GNT1 – Glucose N-acetyltransferase 1, Saccharomyces cerevisiae

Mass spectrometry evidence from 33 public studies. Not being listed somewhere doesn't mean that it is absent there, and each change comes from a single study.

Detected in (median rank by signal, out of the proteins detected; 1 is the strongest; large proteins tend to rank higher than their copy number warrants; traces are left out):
- cultured cells | rank 2100 of 3800 (29 studies, middle half 1800 to 2400)

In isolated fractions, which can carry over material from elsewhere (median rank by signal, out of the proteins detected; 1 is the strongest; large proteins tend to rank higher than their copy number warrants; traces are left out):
- cultured cells, insoluble fraction | rank 290 of 3300 (1 study)
- cultured cells, 24,000 g pellet | rank 620 of 3400 (1 study)
- cultured cells, 12,000 g pellet | rank 750 of 3600 (1 study)

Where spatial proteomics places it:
- Golgi apparatus | yeast cells
- golgi apparatus | yeast cells

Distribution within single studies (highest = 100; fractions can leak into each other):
- fractions of cultured cells: carbonate-washed membranes 100, ER membranes, Rtn1 immunoisolation 76, crude membranes 46, whole 19
- fractions of cultured cells: 24,000 g pellet 100, 12,000 g pellet 93, 6,000 g pellet 33, 78,000 g pellet 24, down to 3,000 g pellet 14

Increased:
- Saccharomyces cerevisiae chemostat cultures at dilution rate 0.2 per hour | nitrogen limitation (C/N 30) vs carbon limitation | 1.4× (n=2)
- Saccharomyces cerevisiae chemostat cultures at dilution rate 0.2 per hour | nitrogen limitation (C/N 50) vs carbon limitation | 1.4× (n=2)

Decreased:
- clarified lysate of Saccharomyces cerevisiae BY4742 cells from log-phase culture | desiccated and rehydrated soluble fraction vs total lysate | 2.2× (n=3)

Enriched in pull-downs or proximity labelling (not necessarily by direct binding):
- anti-ALFA pull-downs from Saccharomyces cerevisiae cells | ALFA-tagged Lcb1 pull-down vs untagged control pull-down | 2.8× (n=3)
- anti-ALFA pull-downs from Saccharomyces cerevisiae cells | ALFA-tagged Lcb1 lacking transmembrane helix 1 pull-down vs untagged control pull-down | 4× (n=3)

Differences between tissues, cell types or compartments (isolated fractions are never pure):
- Saccharomyces cerevisiae cells expressing Elo3 bait grown in SCD complete medium | Elo3-isolated ER membranes vs whole cell lysate | 12× higher (n=3)
- Saccharomyces cerevisiae cells expressing Rtn1 bait grown in SCD complete medium | Rtn1-isolated ER membranes vs whole cell lysate | 12× higher (n=3)